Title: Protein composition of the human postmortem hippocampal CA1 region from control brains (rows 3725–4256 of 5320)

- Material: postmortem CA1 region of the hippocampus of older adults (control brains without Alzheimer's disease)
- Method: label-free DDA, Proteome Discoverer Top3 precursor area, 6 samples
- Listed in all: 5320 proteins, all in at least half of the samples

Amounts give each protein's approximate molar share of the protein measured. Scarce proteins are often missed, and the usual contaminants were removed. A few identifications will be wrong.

rank	gene	protein_id	abundance (ppm)	seen_in
3725	CNNM2	Q9H8M5	11	6/6
3726	APCS	P02743	11	6/6
3727	FAM110B	Q8TC76	11	6/6
3728	NRDC	O43847	11	6/6
3729	CCM2	Q9BSQ5	11	6/6
3730	POLDIP2	Q9Y2S7	11	6/6
3731	SCYL2	Q6P3W7	11	6/6
3732	ELMOD1	Q8N336	11	6/6
3733	TSC22D1	Q15714	11	6/6
3734	GEMIN5	Q8TEQ6	11	6/6
3735	CHI3L1	P36222	11	6/6
3736	NHLRC2	Q8NBF2	11	6/6
3737	HCFC1	P51610	11	6/6
3738	ACP2	P11117	11	6/6
3739	TMED8	Q6PL24	11	6/6
3740	EGLN1	Q9GZT9	11	6/6
3741	TMED9	Q9BVK6	11	6/6
3742	ZC3H15	Q8WU90	11	6/6
3743	PALD1	Q9ULE6	11	6/6
3744	SLTM	Q9NWH9	11	6/6
3745	CCAR1	Q8IX12	11	6/6
3746	AP3B1	O00203	11	6/6
3747	AIF1L	Q9BQI0	11	6/6
3748	SNRPB	P14678	11	6/6
3749	SDC2	P34741	11	6/6
3750	STX18	Q9P2W9	11	6/6
3751	PLCH2	O75038	11	6/6
3752	GUF1	Q8N442	11	6/6
3753	LRRTM1	Q86UE6	11	6/6
3754	CCDC9	Q9Y3X0	11	6/6
3755	DENND4B	O75064	11	6/6
3756	AP3M1	Q9Y2T2	11	6/6
3757	VKORC1	Q9BQB6	11	6/6
3758	DHRS7B	Q6IAN0	11	6/6
3759	RAB37	Q96AX2	11	6/6
3760	JCHAIN	P01591	11	6/6
3761	CYTH2	Q99418	11	6/6
3762	GFM2	Q969S9	11	6/6
3763	CMTM5	Q96DZ9	11	5/6
3764	BPNT2	Q9NX62	11	6/6
3765	HSDL2	Q6YN16	11	6/6
3766	CYBB	P04839	11	6/6
3767	GAB1	Q13480	11	6/6
3768	ZFPL1	O95159	11	6/6
3769	SH3KBP1	Q96B97	11	6/6
3770	MTA2	O94776	11	6/6
3771	NYAP1	Q6ZVC0	11	6/6
3772	UBE3B	Q7Z3V4	11	6/6
3773	SLC39A7	Q92504	11	6/6
3774	USP46	P62068	11	6/6
3775	DCPS	Q96C86	11	6/6
3776	HPCAL1	P37235	11	6/6
3777	ACSF2	Q96CM8	11	6/6
3778	SEC61B	P60468	11	6/6
3779	FTO	Q9C0B1	11	6/6
3780	RTN4R	Q9BZR6	11	6/6
3781	CMIP	Q8IY22	11	6/6
3782	PAWR	Q96IZ0	11	6/6
3783	UBA52	P62987	11	6/6
3784	RAB3B	P20337	11	6/6
3785	DHRS4	Q9BTZ2	11	6/6
3786	ITIH5	Q86UX2	11	6/6
3787	UBFD1	O14562	11	6/6
3788	MRPL39	Q9NYK5	11	6/6
3789	TBRG4	Q969Z0	11	6/6
3790	SCRN3	Q0VDG4	11	6/6
3791	PHACTR3	Q96KR7	11	6/6
3792	EML1	O00423	11	6/6
3793	DNASE1L1	P49184	11	6/6
3794	BCAT2	O15382	11	6/6
3795	ANO3	Q9BYT9	11	6/6
3796	UROD	P06132	11	6/6
3797	ABHD17C	Q6PCB6	10	6/6
3798	CRPPA	A4D126	10	6/6
3799	NAA30	Q147X3	10	6/6
3800	UBQLN4	Q9NRR5	10	6/6
3801	TMEM97	Q5BJF2	10	6/6
3802	SPTLC1	O15269	10	6/6
3803	VPS25	Q9BRG1	10	6/6
3804	DCN	P07585	10	6/6
3805	CNTNAP4	Q9C0A0	10	6/6
3806	CABP1	Q9NZU7	10	6/6
3807	HMGN1	P05114	10	6/6
3808	ITM2B	Q9Y287	10	6/6
3809	TRAPPC11	Q7Z392	10	6/6
3810	PRRC2A	P48634	10	6/6
3811	EIF4E	P06730	10	6/6
3812	RTN4IP1	Q8WWV3	10	6/6
3813	ADAM9	Q13443	10	6/6
3814	SNRPF	P62306	10	6/6
3815	SMCR8	Q8TEV9	10	6/6
3816	PALS1	Q8N3R9	10	6/6
3817	SUPT16H	Q9Y5B9	10	6/6
3818	MIOS	Q9NXC5	10	6/6
3819	USE1	Q9NZ43	10	6/6
3820	GLYR1	Q49A26	10	6/6
3821	FNTB	P49356	10	6/6
3822	EML4	Q9HC35	10	6/6
3823	CSTB	P04080	10	6/6
3824	HMOX1	P09601	10	6/6
3825	NSDHL	Q15738	10	6/6
3826	ARMCX3	Q9UH62	10	6/6
3827	MKRN2	Q9H000	10	6/6
3828	RELL1	Q8IUW5	10	6/6
3829	MRPL16	Q9NX20	10	6/6
3830	C2CD2	Q9Y426	10	6/6
3831	SMIM20	Q8N5G0	10	6/6
3832	TUB	P50607	10	6/6
3833	RAB3IP	Q96QF0	10	6/6
3834	ERGIC3	Q9Y282	10	6/6
3835	ELMO1	Q92556	10	6/6
3836	TRIM25	Q14258	10	6/6
3837	NUBPL	Q8TB37	10	6/6
3838	DNAJC10	Q8IXB1	10	6/6
3839	AMOT	Q4VCS5	10	6/6
3840	TIMMDC1	Q9NPL8	9.9	6/6
3841	CRABP1	P29762	9.9	6/6
3842	VPS35L	Q7Z3J2	9.9	6/6
3843	ZNF428	Q96B54	9.9	6/6
3844	RBM17	Q96I25	9.9	6/6
3845	DAP3	P51398	9.8	6/6
3846	COPS7B	Q9H9Q2	9.8	6/6
3847	MRPL35	Q9NZE8	9.8	6/6
3848	ASNS	P08243	9.8	6/6
3849	ITGB8	P26012	9.8	6/6
3850	INSR	P06213	9.8	6/6
3851	TBXAS1	P24557	9.8	6/6
3852	LYZ	P61626	9.8	6/6
3853	HSPA13	P48723	9.8	6/6
3854	MSI2	Q96DH6	9.8	6/6
3855	EWSR1	Q01844	9.8	6/6
3856	BSDC1	Q9NW68	9.8	6/6
3857	SHOC2	Q9UQ13	9.7	6/6
3858	G3BP1	Q13283	9.7	6/6
3859	GSPT2	Q8IYD1	9.7	6/6
3860	ADCY5	O95622	9.7	6/6
3861	MRPL45	Q9BRJ2	9.7	6/6
3862	RBP7	Q96R05	9.7	6/6
3863	CSNK1G1	Q9HCP0	9.7	6/6
3864	BUD31	P41223	9.7	6/6
3865	PEAK1	Q9H792	9.6	6/6
3866	FAM120B	Q96EK7	9.6	6/6
3867	PDZD8	Q8NEN9	9.6	6/6
3868	USP31	Q70CQ4	9.6	6/6
3869	SART1	O43290	9.6	5/6
3870	SLC25A20	O43772	9.6	6/6
3871	PDHA2	P29803	9.6	5/6
3872	NOPCHAP1	Q8N5I9	9.6	6/6
3873	GSTK1	Q9Y2Q3	9.5	6/6
3874	SPEG	Q15772	9.5	6/6
3875	RMC1	Q96DM3	9.5	6/6
3876	STS	P08842	9.5	6/6
3877	SRP9	P49458	9.5	6/6
3878	HDAC2	Q92769	9.5	6/6
3879	MRPL22	Q9NWU5	9.5	6/6
3880	TTC9	Q92623	9.5	6/6
3881	UFSP2	Q9NUQ7	9.5	6/6
3882	PPA2	Q9H2U2	9.5	5/6
3883	GET1	O00258	9.5	6/6
3884	CLEC2L	P0C7M8	9.4	6/6
3885	MTIF3	Q9H2K0	9.4	6/6
3886	MBOAT2	Q6ZWT7	9.4	6/6
3887	ACBD5	Q5T8D3	9.4	6/6
3888	TOMM40L	Q969M1	9.4	6/6
3889	TMEM120A	Q9BXJ8	9.4	6/6
3890	ZYG11B	Q9C0D3	9.4	6/6
3891	STARD10	Q9Y365	9.4	6/6
3892	PTER	Q96BW5	9.3	6/6
3893	VAMP3	Q15836	9.3	6/6
3894	PIN4	Q9Y237	9.3	6/6
3895	SON	P18583	9.3	6/6
3896	GFOD1	Q9NXC2	9.3	6/6
3897	MVK	Q03426	9.3	6/6
3898	EML3	Q32P44	9.3	6/6
3899	MRPL46	Q9H2W6	9.3	6/6
3900	ARSB	P15848	9.3	6/6
3901	EBNA1BP2	Q99848	9.3	6/6
3902	AASS	Q9UDR5	9.3	6/6
3903	ZFAND2B	Q8WV99	9.3	6/6
3904	SERPINF2	P08697	9.3	6/6
3905	C2orf72	A6NCS6	9.2	6/6
3906	MRPL47	Q9HD33	9.2	6/6
3907	MRPL44	Q9H9J2	9.2	6/6
3908	SREK1	Q8WXA9	9.2	6/6
3909	SRP19	P09132	9.2	5/6
3910	CLEC16A	Q2KHT3	9.2	6/6
3911	ARAP1	Q96P48	9.2	6/6
3912	MRPL21	Q7Z2W9	9.2	6/6
3913	RNF126	Q9BV68	9.2	6/6
3914	FLAD1	Q8NFF5	9.2	6/6
3915	TMED1	Q13445	9.2	6/6
3916	PPM1G	O15355	9.2	6/6
3917	MFSD6	Q6ZSS7	9.2	6/6
3918	CPD	O75976	9.2	6/6
3919	INPP5J	Q15735	9.1	6/6
3920	LYSMD2	Q8IV50	9.1	6/6
3921	LSM1	O15116	9.1	6/6
3922	PCM1	Q15154	9.1	6/6
3923	PIK3CA	P42336	9.1	6/6
3924	PLEKHA1	Q9HB21	9.1	6/6
3925	PTPRG	P23470	9.1	6/6
3926	SLC25A52	Q3SY17	9.1	6/6
3927	DDX46	Q7L014	9.1	6/6
3928	EIF3H	O15372	9.1	6/6
3929	TYW5	A2RUC4	9.1	4/6
3930	PIGT	Q969N2	9	6/6
3931	PSMD14	O00487	9	6/6
3932	TAMM41	Q96BW9	9	6/6
3933	SUN1	O94901	9	6/6
3934	LARP6	Q9BRS8	9	6/6
3935	CPSF7	Q8N684	9	6/6
3936	FAM3C	Q92520	9	5/6
3937	RNF185	Q96GF1	9	6/6
3938	FBXW11	Q9UKB1	9	6/6
3939	GPRIN3	Q6ZVF9	9	6/6
3940	GOLGA7	Q7Z5G4	9	6/6
3941	TUBB6	Q9BUF5	9	6/6
3942	FIBCD1	Q8N539	9	6/6
3943	NUDT10	Q8NFP7	9	6/6
3944	COPS6	Q7L5N1	8.9	6/6
3945	SPOCK1	Q08629	8.9	6/6
3946	ABCA5	Q8WWZ7	8.9	6/6
3947	RP2	O75695	8.9	6/6
3948	YIPF6	Q96EC8	8.9	6/6
3949	JUP	P14923	8.9	6/6
3950	TBL2	Q9Y4P3	8.9	6/6
3951	DNM2	P50570	8.9	6/6
3952	NLGN4X	Q8N0W4	8.8	6/6
3953	TRAPPC13	A5PLN9	8.8	6/6
3954	FNBP1L	Q5T0N5	8.8	6/6
3955	CORO6	Q6QEF8	8.8	6/6
3956	TRUB1	Q8WWH5	8.8	6/6
3957	FAM91A1	Q658Y4	8.8	6/6
3958	PCDH8	O95206	8.8	6/6
3959	RPS15	P62841	8.8	6/6
3960	ITGA1	P56199	8.7	6/6
3961	PDCD6	O75340	8.7	6/6
3962	CRACD	Q6ZU35	8.7	6/6
3963	SQOR	Q9Y6N5	8.7	6/6
3964	HDDC3	Q8N4P3	8.7	6/6
3965	TMPPE	Q6ZT21	8.7	6/6
3966	EMILIN1	Q9Y6C2	8.7	6/6
3967	KCNB1	Q14721	8.7	6/6
3968	BECN1	Q14457	8.7	6/6
3969	LPCAT2	Q7L5N7	8.7	6/6
3970	PDCD4	Q53EL6	8.7	6/6
3971	ARHGEF10L	Q9HCE6	8.7	6/6
3972	CHUK	O15111	8.7	6/6
3973	MAGED2	Q9UNF1	8.7	6/6
3974	TOR1A	O14656	8.7	6/6
3975	YIF1B	Q5BJH7	8.7	6/6
3976	MRPL11	Q9Y3B7	8.6	5/6
3977	U2SURP	O15042	8.6	6/6
3978	SORCS2	Q96PQ0	8.6	6/6
3979	RSL1D1	O76021	8.6	6/6
3980	ATG13	O75143	8.6	6/6
3981	CREG2	Q8IUH2	8.6	6/6
3982	ERBIN	Q96RT1	8.5	6/6
3983	LYST	Q99698	8.5	6/6
3984	POLR2H	P52434	8.5	6/6
3985	PSEN1	P49768	8.5	5/6
3986	PHLPP1	O60346	8.5	6/6
3987	TAF15	Q92804	8.5	6/6
3988	DEK	P35659	8.5	6/6
3989	MAP3K10	Q02779	8.5	6/6
3990	SNF8	Q96H20	8.5	6/6
3991	NT5C3B	Q969T7	8.5	6/6
3992	DHCR24	Q15392	8.5	6/6
3993	ENSA	O43768	8.4	6/6
3994	SMG1	Q96Q15	8.4	6/6
3995	PPP1R12B	O60237	8.4	6/6
3996	SDK2	Q58EX2	8.4	5/6
3997	GPAT4	Q86UL3	8.4	6/6
3998	TBC1D7	Q9P0N9	8.4	6/6
3999	DHTKD1	Q96HY7	8.4	6/6
4000	SLC8A3	P57103	8.4	6/6
4001	CLIC6	Q96NY7	8.4	6/6
4002	DCTN6	O00399	8.3	6/6
4003	GBA1	P04062	8.3	6/6
4004	PBLD	P30039	8.3	6/6
4005	UBTD1	Q9HAC8	8.3	6/6
4006	PPID	Q08752	8.3	5/6
4007	SEC11A	P67812	8.3	6/6
4008	DPM1	O60762	8.3	6/6
4009	PPP6R3	Q5H9R7	8.2	6/6
4010	MRPL15	Q9P015	8.2	5/6
4011	SRR	Q9GZT4	8.2	6/6
4012	PGS1	Q32NB8	8.2	6/6
4013	ALG1	Q9BT22	8.2	6/6
4014	PCBP3	P57721	8.2	6/6
4015	AGTPBP1	Q9UPW5	8.2	6/6
4016	MOCS1	Q9NZB8	8.1	6/6
4017	PNMA1	Q8ND90	8.1	6/6
4018	MRPL23	Q16540	8.1	6/6
4019	PPP2R5A	Q15172	8.1	6/6
4020	ZDHHC5	Q9C0B5	8.1	6/6
4021	LSM12	Q3MHD2	8.1	6/6
4022	FAM89B	Q8N5H3	8.1	6/6
4023	BLTP3B	A0JNW5	8.1	6/6
4024	ANKIB1	Q9P2G1	8.1	6/6
4025	STX5	Q13190	8.1	5/6
4026	KIF21A	Q7Z4S6	8.1	6/6
4027	AKAP10	O43572	8.1	6/6
4028	PRPF31	Q8WWY3	8	6/6
4029	TTC4	O95801	8	6/6
4030	TECPR2	O15040	8	6/6
4031	KCNJ4	P48050	8	6/6
4032	COX15	Q7KZN9	8	6/6
4033	LYRM2	Q9NU23	8	6/6
4034	SNRPGP15	A8MWD9	8	6/6
4035	WASF3	Q9UPY6	8	6/6
4036	SAFB2	Q14151	8	6/6
4037	UPRT	Q96BW1	7.9	6/6
4038	MAGT1	Q9H0U3	7.9	6/6
4039	RBM3	P98179	7.9	6/6
4040	RUFY2	Q8WXA3	7.9	6/6
4041	RAB39A	Q14964	7.9	6/6
4042	ZFYVE19	Q96K21	7.9	6/6
4043	SMARCE1	Q969G3	7.9	6/6
4044	MBLAC1	A4D2B0	7.9	6/6
4045	DENND10P1	Q6NSW5	7.9	6/6
4046	INPP4B	O15327	7.8	6/6
4047	PTPN2	P17706	7.8	6/6
4048	NEU3	Q9UQ49	7.8	6/6
4049	CRELD1	Q96HD1	7.8	6/6
4050	PDZD4	Q76G19	7.8	6/6
4051	LAMC3	Q9Y6N6	7.8	6/6
4052	DCAF7	P61962	7.8	6/6
4053	GABRA4	P48169	7.8	6/6
4054	RAB9B	Q9NP90	7.8	6/6
4055	KCNN3	Q9UGI6	7.8	6/6
4056	SLC27A2	O14975	7.8	5/6
4057	NHSL2	Q5HYW2	7.8	6/6
4058	PLEKHA2	Q9HB19	7.7	6/6
4059	VPS37C	A5D8V6	7.7	6/6
4060	CHD4	Q14839	7.7	6/6
4061	CHMP3	Q9Y3E7	7.7	5/6
4062	CYP4X1	Q8N118	7.7	6/6
4063	PHLDA3	Q9Y5J5	7.7	6/6
4064	FOXRED1	Q96CU9	7.7	6/6
4065	RPAP1	Q9BWH6	7.7	6/6
4066	RNPS1	Q15287	7.7	6/6
4067	KCTD21	Q4G0X4	7.7	6/6
4068	PDE4D	Q08499	7.7	6/6
4069	SEC63	Q9UGP8	7.6	5/6
4070	HYCC1	Q9BYI3	7.6	6/6
4071	R3HDM2	Q9Y2K5	7.6	6/6
4072	SAMD14	Q8IZD0	7.6	5/6
4073	PEX5	P50542	7.6	6/6
4074	SAT2	Q96F10	7.6	6/6
4075	TAP2	Q03519	7.6	6/6
4076	ASIC1	P78348	7.6	6/6
4077	RASGRP2	Q7LDG7	7.6	6/6
4078	TMPO	P42167	7.6	6/6
4079	CTIF	O43310	7.6	6/6
4080	CDKL5	O76039	7.6	6/6
4081	CDC23	Q9UJX2	7.6	6/6
4082	BTF3L4	Q96K17	7.6	6/6
4083	ARNT2	Q9HBZ2	7.5	6/6
4084	GPC5	P78333	7.5	6/6
4085	AP1S2	P56377	7.5	6/6
4086	MRAS	O14807	7.5	6/6
4087	NTMT1	Q9BV86	7.5	6/6
4088	SPATS2L	Q9NUQ6	7.5	6/6
4089	OAS3	Q9Y6K5	7.5	6/6
4090	MRPL13	Q9BYD1	7.5	6/6
4091	CDS1	Q92903	7.5	5/6
4092	TUSC3	Q13454	7.4	5/6
4093	SEMA4A	Q9H3S1	7.4	6/6
4094	HSPA14	Q0VDF9	7.4	6/6
4095	HCN4	Q9Y3Q4	7.4	6/6
4096	MTMR3	Q13615	7.4	6/6
4097	PUM1	Q14671	7.4	6/6
4098	HLA-DRB1	P01911	7.4	6/6
4099	COG1	Q8WTW3	7.4	6/6
4100	GSG1L	Q6UXU4	7.4	6/6
4101	CRYZL1	O95825	7.4	6/6
4102	OLFM2	O95897	7.4	6/6
4103	PPP1R16B	Q96T49	7.4	6/6
4104	VPS9D1	Q9Y2B5	7.4	6/6
4105	TTBK1	Q5TCY1	7.3	6/6
4106	LMNA	P02545	7.3	6/6
4107	CLSTN3	Q9BQT9	7.3	6/6
4108	TMEM208	Q9BTX3	7.3	6/6
4109	NSUN2	Q08J23	7.3	6/6
4110	PRKG2	Q13237	7.3	6/6
4111	KCNC2	Q96PR1	7.3	6/6
4112	LAMA4	Q16363	7.3	6/6
4113	PLXNB3	Q9ULL4	7.3	6/6
4114	ACLY	P53396	7.3	6/6
4115	SEC61A1	P61619	7.3	6/6
4116	GLRX3	O76003	7.3	6/6
4117	FUS	P35637	7.3	5/6
4118	MCUR1	Q96AQ8	7.3	6/6
4119	PLXND1	Q9Y4D7	7.3	6/6
4120	MRPS6	P82932	7.3	6/6
4121	NAA25	Q14CX7	7.3	6/6
4122	PLXDC2	Q6UX71	7.3	6/6
4123	AAMP	Q13685	7.3	6/6
4124	RBM12B	Q8IXT5	7.3	6/6
4125	UNC119B	A6NIH7	7.2	6/6
4126	SOWAHA	Q2M3V2	7.2	6/6
4127	TOP1	P11387	7.2	6/6
4128	JMY	Q8N9B5	7.2	6/6
4129	C7	P10643	7.2	6/6
4130	ENTPD1	P49961	7.2	6/6
4131	BACE1	P56817	7.2	6/6
4132	MRPL51	Q4U2R6	7.2	5/6
4133	CDC34	P49427	7.2	6/6
4134	LMF2	Q9BU23	7.2	6/6
4135	PPP1R3G	B7ZBB8	7.2	6/6
4136	COMMD9	Q9P000	7.2	6/6
4137	ANKRD17	O75179	7.2	6/6
4138	AGO1	Q9UL18	7.1	6/6
4139	ARHGEF17	Q96PE2	7.1	6/6
4140	EPS8	Q12929	7.1	6/6
4141	TRIR	Q9BQ61	7.1	5/6
4142	EPB42	P16452	7.1	5/6
4143	CRADD	P78560	7.1	6/6
4144	C19orf25	Q9UFG5	7.1	6/6
4145	CPVL	Q9H3G5	7.1	6/6
4146	MRPS12	O15235	7.1	6/6
4147	REXO2	Q9Y3B8	7	6/6
4148	BDNF	P23560	7	6/6
4149	RAD50	Q92878	7	6/6
4150	YY1	P25490	7	6/6
4151	BCAR1	P56945	7	6/6
4152	SRA1	Q9HD15	7	6/6
4153	KYAT1	Q16773	7	6/6
4154	MRPL38	Q96DV4	7	6/6
4155	MRPS25	P82663	7	5/6
4156	APC2	O95996	7	6/6
4157	AZI2	Q9H6S1	7	6/6
4158	SPOCK2	Q92563	7	6/6
4159	CPEB3	Q8NE35	7	6/6
4160	MRM3	Q9HC36	7	6/6
4161	RNASE1	P07998	7	6/6
4162	IDS	P22304	7	6/6
4163	PARL	Q9H300	6.9	6/6
4164	ZYX	Q15942	6.9	6/6
4165	CBARP	Q8N350	6.9	6/6
4166	CACNB2	Q08289	6.9	6/6
4167	RPS25	P62851	6.9	6/6
4168	GIMAP1	Q8WWP7	6.9	6/6
4169	DHX29	Q7Z478	6.9	6/6
4170	MTMR10	Q9NXD2	6.9	6/6
4171	SYT6	Q5T7P8	6.9	6/6
4172	GPR162	Q16538	6.9	6/6
4173	DHRS11	Q6UWP2	6.9	6/6
4174	GMPR	P36959	6.8	6/6
4175	FERMT3	Q86UX7	6.8	6/6
4176	EIF4EBP2	Q13542	6.8	6/6
4177	RASA4B	C9J798	6.8	6/6
4178	PDLIM2	Q96JY6	6.8	6/6
4179	PHKA1	P46020	6.8	6/6
4180	PDE10A	Q9Y233	6.8	6/6
4181	DOCK5	Q9H7D0	6.8	6/6
4182	OS9	Q13438	6.8	6/6
4183	SEC61A2	Q9H9S3	6.8	5/6
4184	RINT1	Q6NUQ1	6.8	6/6
4185	AGO2	Q9UKV8	6.8	6/6
4186	EMC4	Q5J8M3	6.7	6/6
4187	SSRP1	Q08945	6.7	6/6
4188	RCAN2	Q14206	6.7	6/6
4189	NME7	Q9Y5B8	6.7	6/6
4190	LPP	Q93052	6.7	6/6
4191	LRFN2	Q9ULH4	6.7	6/6
4192	TMUB1	Q9BVT8	6.7	6/6
4193	MAGED4	Q96JG8	6.7	6/6
4194	HTATIP2	Q9BUP3	6.7	6/6
4195	ZW10	O43264	6.7	6/6
4196	CAND2	O75155	6.6	5/6
4197	CBX5	P45973	6.6	5/6
4198	RASA3	Q14644	6.6	6/6
4199	STAT6	P42226	6.6	6/6
4200	RGL2	O15211	6.6	6/6
4201	FMC1	Q96HJ9	6.6	6/6
4202	PAK5	Q9P286	6.6	6/6
4203	GALNT16	Q8N428	6.6	6/6
4204	NDUFA5	Q16718	6.6	6/6
4205	LXN	Q9BS40	6.6	6/6
4206	MRPL20	Q9BYC9	6.5	6/6
4207	AGTRAP	Q6RW13	6.5	6/6
4208	YTHDC1	Q96MU7	6.5	5/6
4209	GALNT17	Q6IS24	6.5	6/6
4210	DERA	Q9Y315	6.5	6/6
4211	RAB33B	Q9H082	6.5	6/6
4212	AJAP1	Q9UKB5	6.5	6/6
4213	MAP2K5	Q13163	6.5	5/6
4214	WASHC2A	Q641Q2	6.5	6/6
4215	NDRG4	Q9ULP0	6.5	5/6
4216	UNC5A	Q6ZN44	6.4	6/6
4217	SARDH	Q9UL12	6.4	6/6
4218	MX1	P20591	6.4	6/6
4219	LIMA1	Q9UHB6	6.4	5/6
4220	ERBB4	Q15303	6.4	6/6
4221	CPOX	P36551	6.4	5/6
4222	CDK11B	P21127	6.4	6/6
4223	SNAPIN	O95295	6.4	6/6
4224	SLITRK5	O94991	6.4	6/6
4225	STAM	Q92783	6.4	6/6
4226	EEF1E1	O43324	6.4	6/6
4227	DUSP26	Q9BV47	6.4	6/6
4228	TRAF2	Q12933	6.3	6/6
4229	TIMM23B	Q5SRD1	6.3	6/6
4230	CAMSAP1	Q5T5Y3	6.3	6/6
4231	RPRD1A	Q96P16	6.3	6/6
4232	COMMD4	Q9H0A8	6.3	6/6
4233	PNMA6F	A0A0J9YX94	6.3	6/6
4234	REM2	Q8IYK8	6.3	6/6
4235	ATP9B	O43861	6.3	6/6
4236	BST1	Q10588	6.3	6/6
4237	TMCC2	O75069	6.3	6/6
4238	ZNF512	Q96ME7	6.3	6/6
4239	FAM234A	Q9H0X4	6.3	6/6
4240	FBXO45	P0C2W1	6.3	6/6
4241	ACBD6	Q9BR61	6.3	5/6
4242	MRPS16	Q9Y3D3	6.3	6/6
4243	ADCK1	Q86TW2	6.2	6/6
4244	OSBPL6	Q9BZF3	6.2	6/6
4245	ATG101	Q9BSB4	6.2	5/6
4246	ADCY3	O60266	6.2	6/6
4247	PAPSS1	O43252	6.2	6/6
4248	HDHD5	Q9BXW7	6.2	6/6
4249	GRK3	P35626	6.2	5/6
4250	AGPS	O00116	6.2	6/6
4251	PEG10	Q86TG7	6.2	6/6
4252	ELP2	Q6IA86	6.2	6/6
4253	ACE	P12821	6.2	5/6
4254	CD109	Q6YHK3	6.2	6/6
4255	GSTT1	P30711	6.2	6/6
4256	COQ10A	Q96MF6	6.2	6/6